**TG 18:1_22:4_22:5**

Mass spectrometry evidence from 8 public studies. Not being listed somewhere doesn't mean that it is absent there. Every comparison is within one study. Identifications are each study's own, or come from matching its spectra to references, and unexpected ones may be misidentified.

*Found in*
* liver (Mus musculus): 3 studies
* U2OS cells (Homo sapiens): 1 study
* MIA PaCa-2 cells (Homo sapiens): 1 study
* PANC-1 cells (Homo sapiens): 1 study
* liver tumor (Mus musculus): 1 study
* mPDAC1 cells (Mus musculus): 1 study
* pancreatic cancer cells (Mus musculus): 1 study
* bone marrow-derived macrophages (Mus musculus): 1 study

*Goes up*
* LPS plus IFNγ vs untreated — bone marrow-derived macrophages from mice — 1.6x (n=4)
* dimerizer (8 h) vs untreated — human U2OS osteosarcoma cells expressing Dmr-PERK — 2.2x (n=3)
* dimerizer (24 h) vs untreated — human U2OS osteosarcoma cells expressing Dmr-PERK — 4.7x (n=3)

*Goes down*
* Fads2 knockout vs wild type — liver of 8-10 week old male C57BL/6J mice — 2x (n=3)
* lipid-depleted vs lipid-replete serum, in TIFM — KrasG12D; Trp53-null mouse pancreatic ductal adenocarcinoma cells (mPDAC1) cultured in TIFM — 62x (n=3)
* lipid-depleted vs lipid-replete serum, in TIFM + arginine — KrasG12D; Trp53-null mouse pancreatic ductal adenocarcinoma cells (mPDAC1) cultured in TIFM supplemented with 1.149 mM arginine — 8x (n=3)